Arabidopsis thaliana GLN1-3 (Glutamine synthetase cytosolic isozyme 1-3)

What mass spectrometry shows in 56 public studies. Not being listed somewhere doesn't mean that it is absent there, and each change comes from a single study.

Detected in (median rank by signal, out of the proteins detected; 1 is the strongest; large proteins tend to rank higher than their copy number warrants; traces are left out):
- mature pollen | no. 55 of 3700 (1 study)
- cell suspension culture | no. 170 of 4800 (1 study)
- dry seed | no. 350 of 2800 (1 study)
- root | no. 480 of 4800 (7 studies, 19 to 1300)
- shoot | no. 430 of 3700 (5 studies, 300 to 1800)
- cultured cells | no. 470 of 3500 (3 studies, 87 to 480)
- seedling | no. 520 of 3900 (18 studies, middle half 400 to 1300)
- seedling (Arabidopsis thaliana with Actinacidiphila bryophytorum) | no. 420 of 2400 (1 study)
- seedling (Arabidopsis thaliana with Actinacidiphila cocklensis) | no. 430 of 2400 (1 study)
- whole plant | no. 680 of 4600 (5 studies, 540 to 2500)
- seed | no. 430 of 1400 (3 studies, 230 to 490)
- embryo | no. 650 of 1900 (1 study)
- rosette | no. 1300 of 3100 (2 studies, 1100 to 1400)
- leaf | no. 1500 of 3000 (9 studies, middle half 830 to 1700)

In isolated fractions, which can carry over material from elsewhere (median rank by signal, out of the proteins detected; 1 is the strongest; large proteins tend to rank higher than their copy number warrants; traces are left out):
- hypocotyl, cytosol | no. 85 of 2900 (1 study)
- cell suspension culture, soluble fraction | no. 250 of 6000 (1 study)
- seed, monosomes | no. 410 of 6300 (1 study)
- inflorescence, nuclei-enriched extract | no. 520 of 3200 (1 study)
- cotyledon, soluble fraction | no. 400 of 1800 (1 study)
- seed, polysomes | no. 690 of 5300 (1 study)

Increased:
- iron deficiency vs control [rosette leaves of hydroponically grown Arabidopsis thaliana Col-0 plants]: 1.6-fold (n=4)
- simultaneous copper and iron deficiency vs control [rosette leaves of hydroponically grown Arabidopsis thaliana Col-0 plants]: 1.7-fold (n=4)
- Cvi-0 vs Col-0, imbibed seeds, monosomal fraction [seeds of Arabidopsis thaliana accession Cvi-0 vs seeds of Arabidopsis thaliana accession Col-0]: 2.6-fold (n=3)
- Cvi-0 vs Col-0, imbibed seeds, polysomal fraction [seeds of Arabidopsis thaliana accession Cvi-0 vs seeds of Arabidopsis thaliana accession Col-0]: 1.9-fold (n=3)
- lincomycin vs untreated, in Col-0 [6-day-old Arabidopsis thaliana Col-0 seedlings]: 1.9-fold (n=3)
- lincomycin vs untreated, in gun1-102 mutant [6-day-old Arabidopsis thaliana gun1-102 mutant seedlings]: 2.6-fold (n=3)
- carbon starvation vs control with carbon [Arabidopsis thaliana Col-0 plants]: 1.6-fold (n=4)
- nitrogen starvation vs control with nitrogen, in atg5 knockout [Arabidopsis thaliana plants]: 1.8-fold (n=4)

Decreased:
- var1-1 mutant vs wild type, under cold stress at 12 °C [whole Arabidopsis thaliana plants]: 1.6-fold (n=3)